== LOC100282241 Alpha/beta-Hydrolases superfamily protein in Zea mays ==

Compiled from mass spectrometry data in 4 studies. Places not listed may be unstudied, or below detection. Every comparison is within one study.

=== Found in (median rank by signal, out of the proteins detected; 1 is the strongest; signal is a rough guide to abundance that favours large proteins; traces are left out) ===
root  no. 580 of 2200 (1 study)
root (Zea mays with Herbaspirillum seropedicae)  no. 590 of 1000 (1 study)
leaf  no. 730 of 1500 (2 studies, 620 to 840)